Title: PA3793 (DUF5629 domain-containing protein), Pseudomonas aeruginosa

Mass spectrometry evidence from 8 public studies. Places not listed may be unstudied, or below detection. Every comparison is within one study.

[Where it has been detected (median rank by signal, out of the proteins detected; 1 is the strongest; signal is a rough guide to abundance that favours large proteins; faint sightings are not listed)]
• cultured cells	no. 1500 of 3300 (6 studies, 860 to 2500)
• cultured cells (Pseudomonas aeruginosa with Pseudomonas phage phiKZ)	no. 1800 of 2700 (1 study)
• intracellular in epithelial cells (Pseudomonas aeruginosa with Homo sapiens)	no. 2800 of 4200 (1 study)

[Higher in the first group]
• Pseudomonas aeruginosa cultured in LB medium to early stationary phase | oxaborole-resistant mutant 5 vs wild type | 2.1× (n=4)
• Pseudomonas aeruginosa cultured in LB medium to early stationary phase | oxaborole-resistant mutant 7 vs wild type | 2.1× (n=4)
• Pseudomonas aeruginosa cultured in LB medium to early stationary phase | oxaborole-resistant mutant 10 vs wild type | 1.8× (n=4)
• Pseudomonas aeruginosa cultured in LB medium to early stationary phase | oxaborole-resistant mutant 11 vs wild type | 2.2× (n=4)

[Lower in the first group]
• Pseudomonas aeruginosa PAO1 cells | 10 µM D3 vs DMSO | 1.9× (n=4)